Title: Protein content of human HEK293T cells treated with DMSO vehicle in complete medium (rows 1–263 of 6327)

HEK293T cells derive from human embryonic kidney and carry the SV40 large T antigen. These cells were grown for 24 h in a defined medium containing normal cysteine and treated only with DMSO, the solvent used for drugs. They serve as the untreated baseline for proteasome and neddylation inhibitor treatments.

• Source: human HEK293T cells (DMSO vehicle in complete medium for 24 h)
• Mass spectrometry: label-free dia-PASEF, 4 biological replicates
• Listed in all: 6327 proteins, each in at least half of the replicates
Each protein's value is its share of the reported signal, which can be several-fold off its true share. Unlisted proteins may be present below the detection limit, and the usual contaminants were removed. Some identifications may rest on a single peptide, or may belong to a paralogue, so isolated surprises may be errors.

rank	gene_name	accession	name	share (%)
1	RPS27A	P62979	Ubiquitin-ribosomal protein eS31 fusion protein	1.2
2	NPM1	P06748	Nucleophosmin	0.91
3	C1QBP	Q07021	Complement component 1 Q subcomponent-binding protein, mitochondrial	0.79
4	RPLP1	P05386	Large ribosomal subunit protein P1	0.76
5	RPLP2	P05387	Large ribosomal subunit protein P2	0.67
6	PPIA	P62937	Peptidyl-prolyl cis-trans isomerase A	0.67
7	TXN	P10599	Thioredoxin	0.66
8	H1-4	P10412	Histone H1.4	0.61
9	SUMO3	P55854	Small ubiquitin-related modifier 3	0.6
10	PTMA	P06454	Prothymosin alpha	0.59
11	EEF1B2	P24534	Elongation factor 1-beta	0.58
12	CALM1/CALM2/CALM3	P0DP23	Calmodulin-1	0.58
13	TPI1	P60174	Triosephosphate isomerase	0.58
14	VIM	P08670	Vimentin	0.58
15	SOD1	P00441	Superoxide dismutase [Cu-Zn]	0.57
16	EEF1D	P29692	Elongation factor 1-delta	0.56
17	TAF15	Q92804	TATA-binding protein-associated factor 2N	0.53
18	HNRNPDL	O14979	Heterogeneous nuclear ribonucleoprotein D-like	0.53
19	HSPE1	P61604	10 kDa heat shock protein, mitochondrial	0.52
20	RPS28	P62857	Small ribosomal subunit protein eS28	0.52
21	NCL	P19338	Nucleolin	0.49
22	ANP32A	P39687	Acidic leucine-rich nuclear phosphoprotein 32 family member A	0.47
23	SERBP1	Q8NC51	SERPINE1 mRNA-binding protein 1	0.47
24	RPS21	P63220	Small ribosomal subunit protein eS21	0.47
25	HNRNPD	Q14103	Heterogeneous nuclear ribonucleoprotein D0	0.47
26	EIF5A	P63241	Eukaryotic translation initiation factor 5A-1	0.47
27	TMSB10	P63313	Thymosin beta-10	0.46
28	SET	Q01105	Protein SET	0.45
29	HMGB1	P09429	High mobility group protein B1	0.43
30	SRSF3	P84103	Serine/arginine-rich splicing factor 3	0.43
31	YBX1	P67809	Y-box-binding protein 1	0.42
32	STMN1	P16949	Stathmin	0.41
33	BANF1	O75531	Barrier-to-autointegration factor	0.41
34	PTGES3	Q15185	Prostaglandin E synthase 3	0.4
35	HNRNPA2B1	P22626	Heterogeneous nuclear ribonucleoproteins A2/B1	0.4
36	H2BC12L/H2BC12/H2BC5/…	P57053	Histone H2B type F-S	0.4
37	SUMO2	P61956	Small ubiquitin-related modifier 2	0.4
38	CFL1	P23528	Cofilin-1	0.39
39	STIP1	P31948	Stress-induced-phosphoprotein 1	0.38
40	TPM3	P06753	Tropomyosin alpha-3 chain	0.38
41	UCHL1	P09936	Ubiquitin carboxyl-terminal hydrolase isozyme L1	0.37
42	H2AX	P16104	Histone H2AX	0.37
43	RANBP1	P43487	Ran-specific GTPase-activating protein	0.37
44	NASP	P49321	Nuclear autoantigenic sperm protein	0.36
45	SRSF1	Q07955	Serine/arginine-rich splicing factor 1	0.36
46	RPS12	P25398	Small ribosomal subunit protein eS12	0.36
47	MYL6B	P14649	Myosin light chain 6B	0.34
48	SRSF2	Q01130	Serine/arginine-rich splicing factor 2	0.33
49	EWSR1	Q01844	RNA-binding protein EWS	0.33
50	PFN1	P07737	Profilin-1	0.32
51	NAP1L1	P55209	Nucleosome assembly protein 1-like 1	0.32
52	HNRNPAB	Q99729	Heterogeneous nuclear ribonucleoprotein A/B	0.32
53	H2AC4/H2AC11/H2AC7/…	P04908	Histone H2A type 1-B/E	0.31
54	KHSRP	Q92945	Far upstream element-binding protein 2	0.31
55	MYL6	P60660	Myosin light polypeptide 6	0.31
56	HINT1	P49773	Adenosine 5'-monophosphoramidase HINT1	0.31
57	COX5B	P10606	Cytochrome c oxidase subunit 5B, mitochondrial	0.3
58	MIF	P14174	Macrophage migration inhibitory factor	0.3
59	STMN2	Q93045	Stathmin-2	0.3
60	DBI	P07108	Acyl-CoA-binding protein	0.29
61	TPM4	P67936	Tropomyosin alpha-4 chain	0.29
62	NACA	E9PAV3	Nascent polypeptide-associated complex subunit alpha, muscle-specific form	0.29
63	SRSF4	Q08170	Serine/arginine-rich splicing factor 4	0.28
64	EIF1	P41567	Eukaryotic translation initiation factor 1	0.28
65	NDUFAB1	O14561	Acyl carrier protein, mitochondrial	0.28
66	ERH	P84090	Enhancer of rudimentary homolog	0.28
67	HNRNPA1	P09651	Heterogeneous nuclear ribonucleoprotein A1	0.28
68	HNRNPA3	P51991	Heterogeneous nuclear ribonucleoprotein A3	0.28
69	ANP32E	Q9BTT0	Acidic leucine-rich nuclear phosphoprotein 32 family member E	0.27
70	FUS	P35637	RNA-binding protein FUS	0.27
71	FAU	P62861	Ubiquitin-like FUBI-ribosomal protein eS30 fusion protein	0.26
72	RBBP7	Q16576	Histone-binding protein RBBP7	0.26
73	FKBP1A	P62942	Peptidyl-prolyl cis-trans isomerase FKBP1A	0.26
74	SRSF7	Q16629	Serine/arginine-rich splicing factor 7	0.25
75	MRPL12	P52815	Large ribosomal subunit protein bL12m	0.25
76	MTPN	P58546	Myotrophin	0.25
77	PARK7	Q99497	Parkinson disease protein 7	0.25
78	NAP1L4	Q99733	Nucleosome assembly protein 1-like 4	0.25
79	PDLIM1	O00151	PDZ and LIM domain protein 1	0.24
80	MAPK1IP1L	Q8NDC0	MAPK-interacting and spindle-stabilizing protein-like	0.24
81	PRKCSH	P14314	Glucosidase 2 subunit beta	0.23
82	CBX5	P45973	Chromobox protein homolog 5	0.23
83	TBCA	O75347	Tubulin-specific chaperone A	0.22
84	CNBP	P62633	CCHC-type zinc finger nucleic acid binding protein	0.22
85	P4HB	P07237	Protein disulfide-isomerase	0.22
86	HMGN1	P05114	Non-histone chromosomal protein HMG-14	0.22
87	ATP5F1D	P30049	ATP synthase F(1) complex subunit delta, mitochondrial	0.22
88	UQCRH	P07919	Cytochrome b-c1 complex subunit 6, mitochondrial	0.22
89	GOLGA2	Q08379	Golgin subfamily A member 2	0.22
90	RAD23B	P54727	UV excision repair protein RAD23 homolog B	0.22
91	TXNDC17	Q9BRA2	Thioredoxin domain-containing protein 17	0.22
92	PDCD5	O14737	Programmed cell death protein 5	0.22
93	HMGB2	P26583	High mobility group protein B2	0.22
94	CLNS1A	P54105	Methylosome subunit pICln	0.21
95	JPT1	Q9UK76	Jupiter microtubule associated homolog 1	0.21
96	FABP5	Q01469	Fatty acid-binding protein 5	0.21
97	LSM5	Q9Y4Y9	U6 snRNA-associated Sm-like protein LSm5	0.21
98	CBX3	Q13185	Chromobox protein homolog 3	0.21
99	HNRNPM	P52272	Heterogeneous nuclear ribonucleoprotein M	0.21
100	FUBP1	Q96AE4	Far upstream element-binding protein 1	0.2
101	TPT1	P13693	Translationally-controlled tumor protein	0.2
102	CALR	P27797	Calreticulin	0.2
103	ACTG1	P63261	Actin, cytoplasmic 2	0.19
104	HNRNPK	P61978	Heterogeneous nuclear ribonucleoprotein K	0.19
105	HSPA5	P11021	Endoplasmic reticulum chaperone BiP	0.19
106	FKBP3	Q00688	Peptidyl-prolyl cis-trans isomerase FKBP3	0.19
107	ST13	P50502	Hsc70-interacting protein	0.19
108	HDGF	P51858	Hepatoma-derived growth factor	0.18
109	HSPA8	P11142	Heat shock cognate 71 kDa protein	0.18
110	NUCKS1	Q9H1E3	Nuclear ubiquitous casein and cyclin-dependent kinase substrate 1	0.18
111	DUT	P33316	Deoxyuridine 5'-triphosphate nucleotidohydrolase, mitochondrial	0.18
112	TMSB4X	P62328	Thymosin beta-4	0.18
113	SARNP	P82979	SAP domain-containing ribonucleoprotein	0.18
114	COX5A	P20674	Cytochrome c oxidase subunit 5A, mitochondrial	0.17
115	SUMO1	P63165	Small ubiquitin-related modifier 1	0.17
116	TMA7B/TMA7	A0A024R1R8	Translation machinery-associated protein 7B	0.17
117	HMGA1	P17096	High mobility group protein HMG-I/HMG-Y	0.17
118	RCN1	Q15293	Reticulocalbin-1	0.17
119	DBN1	Q16643	Drebrin	0.17
120	CBX1	P83916	Chromobox protein homolog 1	0.16
121	PFDN2	Q9UHV9	Prefoldin subunit 2	0.16
122	PDAP1	Q13442	28 kDa heat- and acid-stable phosphoprotein	0.16
123	NPM3	O75607	Nucleoplasmin-3	0.16
124	EIF4B	P23588	Eukaryotic translation initiation factor 4B	0.16
125	HNRNPC	P07910	Heterogeneous nuclear ribonucleoproteins C1/C2	0.16
126	SF3B2	Q13435	Splicing factor 3B subunit 2	0.16
127	HNRNPF	P52597	Heterogeneous nuclear ribonucleoprotein F	0.16
128	SAFB2	Q14151	Scaffold attachment factor B2	0.16
129	SKP1	P63208	S-phase kinase-associated protein 1	0.16
130	HMGB3	O15347	High mobility group protein B3	0.16
131	CSTB	P04080	Cystatin-B	0.15
132	EIF4H	Q15056	Eukaryotic translation initiation factor 4H	0.15
133	PRDX1	Q06830	Peroxiredoxin-1	0.15
134	CNPY2	Q9Y2B0	Protein canopy homolog 2	0.15
135	PSAP	P07602	Prosaposin	0.15
136	RPS29	P62273	Small ribosomal subunit protein uS14	0.15
137	CUTA	O60888	Protein CutA	0.15
138	CIRBP	Q14011	Cold-inducible RNA-binding protein	0.15
139	LSM3	P62310	U6 snRNA-associated Sm-like protein LSm3	0.15
140	H1-2	P16403	Histone H1.2	0.15
141	RPL39/RPL39P5	P62891	Large ribosomal subunit protein eL39	0.15
142	CLTA	P09496	Clathrin light chain A	0.15
143	TCF20	Q9UGU0	Transcription factor 20	0.15
144	ENO1	P06733	Alpha-enolase	0.15
145	TPM1	P09493	Tropomyosin alpha-1 chain	0.15
146	DPY30	Q9C005	Protein dpy-30 homolog	0.15
147	CDV3	Q9UKY7	Protein CDV3 homolog	0.15
148	ENSA	O43768	Alpha-endosulfine	0.15
149	UBAP2L	Q14157	Ubiquitin-associated protein 2-like	0.15
150	YBX3	P16989	Y-box-binding protein 3	0.14
151	LUC7L2	Q9Y383	Putative RNA-binding protein Luc7-like 2	0.14
152	RPL31	P62899	Large ribosomal subunit protein eL31	0.14
153	TIMM13	Q9Y5L4	Mitochondrial import inner membrane translocase subunit Tim13	0.14
154	YWHAE	P62258	14-3-3 protein epsilon	0.14
155	CAPRIN1	Q14444	Caprin-1	0.14
156	SRSF9	Q13242	Serine/arginine-rich splicing factor 9	0.14
157	TUBB3	Q13509	Tubulin beta-3 chain	0.14
158	HDGFL2	Q7Z4V5	Hepatoma-derived growth factor-related protein 2	0.14
159	RBM3	P98179	RNA-binding protein 3	0.14
160	MAP4	P27816	Microtubule-associated protein 4	0.14
161	BTF3	P20290	Transcription factor BTF3	0.14
162	EDF1	O60869	Endothelial differentiation-related factor 1	0.14
163	UBQLN4	Q9NRR5	Ubiquilin-4	0.14
164	RBM8A	Q9Y5S9	RNA-binding protein 8A	0.14
165	COX6B1	P14854	Cytochrome c oxidase subunit 6B1	0.14
166	SRRM2	Q9UQ35	Serine/arginine repetitive matrix protein 2	0.14
167	ANP32B	Q92688	Acidic leucine-rich nuclear phosphoprotein 32 family member B	0.14
168	RAD23A	P54725	UV excision repair protein RAD23 homolog A	0.13
169	CALU	O43852	Calumenin	0.13
170	DNAJC8	O75937	DnaJ homolog subfamily C member 8	0.13
171	ALYREF	Q86V81	THO complex subunit 4	0.13
172	NEDD8	Q15843	Ubiquitin-like protein NEDD8	0.13
173	JPT2	Q9H910	Jupiter microtubule associated homolog 2	0.13
174	COX17	Q14061	Cytochrome c oxidase copper chaperone	0.13
175	EEF1A2	Q05639	Elongation factor 1-alpha 2	0.13
176	H4C1	P62805	Histone H4	0.13
177	HSP90AB1	P08238	Heat shock protein HSP 90-beta	0.13
178	CHCHD2	Q9Y6H1	Coiled-coil-helix-coiled-coil-helix domain-containing protein 2	0.13
179	DENR	O43583	Density-regulated protein	0.13
180	MYL12B	O14950	Myosin regulatory light chain 12B	0.13
181	EIF1AX	P47813	Eukaryotic translation initiation factor 1A, X-chromosomal	0.13
182	DSG2	Q14126	Desmoglein-2	0.13
183	ATOX1	O00244	Copper transport protein ATOX1	0.13
184	PEBP1	P30086	Phosphatidylethanolamine-binding protein 1	0.13
185	SMAP	O00193	Small acidic protein	0.12
186	PFDN6	O15212	Prefoldin subunit 6	0.12
187	COA6	Q5JTJ3	Cytochrome c oxidase assembly factor 6 homolog	0.12
188	SF3B5	Q9BWJ5	Splicing factor 3B subunit 5	0.12
189	RBBP4	Q09028	Histone-binding protein RBBP4	0.12
190	TMPO	P42166	Lamina-associated polypeptide 2, isoform alpha	0.12
191	CTTN	Q14247	Src substrate cortactin	0.12
192	RPL17	P18621	Large ribosomal subunit protein uL22	0.12
193	RPS19	P39019	Small ribosomal subunit protein eS19	0.12
194	UBE2L3	P68036	Ubiquitin-conjugating enzyme E2 L3	0.12
195	SAFB	Q15424	Scaffold attachment factor B1	0.12
196	PTMS	P20962	Parathymosin	0.12
197	CCT3	P49368	T-complex protein 1 subunit gamma	0.12
198	BOLA2	Q9H3K6	BolA-like protein 2	0.12
199	SNRPC	P09234	U1 small nuclear ribonucleoprotein C	0.12
200	ACTBL2	Q562R1	Beta-actin-like protein 2	0.12
201	TCOF1	Q13428	Treacle protein	0.11
202	SKA3	Q8IX90	Spindle and kinetochore-associated protein 3	0.11
203	MANF	P55145	Mesencephalic astrocyte-derived neurotrophic factor	0.11
204	RPL23A	P62750	Large ribosomal subunit protein uL23	0.11
205	COA4	Q9NYJ1	Cytochrome c oxidase assembly factor 4 homolog, mitochondrial	0.11
206	SRSF6	Q13247	Serine/arginine-rich splicing factor 6	0.11
207	LSM7	Q9UK45	U6 snRNA-associated Sm-like protein LSm7	0.11
208	CKB	P12277	Creatine kinase B-type	0.11
209	DCTN2	Q13561	Dynactin subunit 2	0.11
210	HNRNPA0	Q13151	Heterogeneous nuclear ribonucleoprotein A0	0.11
211	TXNDC5	Q8NBS9	Thioredoxin domain-containing protein 5	0.11
212	RPL36A	P83881	Large ribosomal subunit protein eL42	0.11
213	TRIR	Q9BQ61	Telomerase RNA component interacting RNase	0.11
214	PPM1G	O15355	Protein phosphatase 1G	0.11
215	AHNAK	Q09666	Neuroblast differentiation-associated protein AHNAK	0.11
216	TUBA1C	Q9BQE3	Tubulin alpha-1C chain	0.11
217	GCSH	P23434	Glycine cleavage system H protein, mitochondrial	0.11
218	CARHSP1	Q9Y2V2	Calcium-regulated heat-stable protein 1	0.11
219	ACP1	P24666	Low molecular weight phosphotyrosine protein phosphatase	0.11
220	TXNDC12	O95881	Thioredoxin domain-containing protein 12	0.11
221	DFFA	O00273	DNA fragmentation factor subunit alpha	0.11
222	ATP5PF	P18859	ATP synthase peripheral stalk subunit F6, mitochondrial	0.11
223	LAMP2	P13473	Lysosome-associated membrane glycoprotein 2	0.11
224	TAGLN2	P37802	Transgelin-2	0.11
225	NOLC1	Q14978	Nucleolar and coiled-body phosphoprotein 1	0.11
226	H1-3	P16402	Histone H1.3	0.1
227	HYPK	Q9NX55	Huntingtin-interacting protein K	0.1
228	TUBB	P07437	Tubulin beta chain	0.1
229	ATP5PD	O75947	ATP synthase peripheral stalk subunit d, mitochondrial	0.1
230	HSP90AA1	P07900	Heat shock protein HSP 90-alpha	0.1
231	ZRANB2	O95218	Zinc finger Ran-binding domain-containing protein 2	0.1
232	CCDC124	Q96CT7	Coiled-coil domain-containing protein 124	0.1
233	GAPDH	P04406	Glyceraldehyde-3-phosphate dehydrogenase	0.1
234	PCNP	Q8WW12	PEST proteolytic signal-containing nuclear protein	0.1
235	RCN2	Q14257	Reticulocalbin-2	0.1
236	UBQLN2	Q9UHD9	Ubiquilin-2	0.1
237	DCTPP1	Q9H773	dCTP pyrophosphatase 1	0.1
238	SH3BGRL	O75368	Adapter SH3BGRL	0.1
239	RPL29	P47914	Large ribosomal subunit protein eL29	0.1
240	MARCKSL1	P49006	MARCKS-related protein	0.1
241	CHMP4B	Q9H444	Charged multivesicular body protein 4b	0.1
242	TIMM8B	Q9Y5J9	Mitochondrial import inner membrane translocase subunit Tim8 B	0.099
243	UIMC1	Q96RL1	BRCA1-A complex subunit RAP80	0.099
244	ALDOA	P04075	Fructose-bisphosphate aldolase A	0.099
245	EIF4EBP1	Q13541	Eukaryotic translation initiation factor 4E-binding protein 1	0.098
246	LSM8	O95777	U6 snRNA-associated Sm-like protein LSm8	0.097
247	CALCOCO1	Q9P1Z2	Calcium-binding and coiled-coil domain-containing protein 1	0.097
248	HSPA1A/HSPA1B	P0DMV8	Heat shock 70 kDa protein 1A	0.096
249	H3-7	Q5TEC6	Histone H3-7	0.096
250	MARCKS	P29966	Myristoylated alanine-rich C-kinase substrate	0.096
251	ZNF106	Q9H2Y7	Zinc finger protein 106	0.096
252	RBX1	P62877	E3 ubiquitin-protein ligase RBX1	0.095
253	TIMM8A	O60220	Mitochondrial import inner membrane translocase subunit Tim8 A	0.093
254	THRAP3	Q9Y2W1	Thyroid hormone receptor-associated protein 3	0.093
255	PDIA3	P30101	Protein disulfide-isomerase A3	0.093
256	CLTB	P09497	Clathrin light chain B	0.092
257	NME1	P15531	Nucleoside diphosphate kinase A	0.092
258	HMGN5	P82970	High mobility group nucleosome-binding domain-containing protein 5	0.091
259	UCHL3	P15374	Ubiquitin carboxyl-terminal hydrolase isozyme L3	0.091
260	TPD52L2	O43399	Tumor protein D54	0.091
261	ENY2	Q9NPA8	Transcription and mRNA export factor ENY2	0.091
262	RPS25	P62851	Small ribosomal subunit protein eS25	0.091
263	PFDN4	Q9NQP4	Prefoldin subunit 4	0.09

The most abundant proteins include ubiquitin (encoded with ribosomal protein eS31), nucleophosmin, the ribosomal stalk proteins P1 and P2, cyclophilin A and thioredoxin, as expected for fast-growing cultured cells. UCHL1, a neuronal deubiquitinase, ranks high, consistent with the known neuronal-like expression traits of HEK293 cells.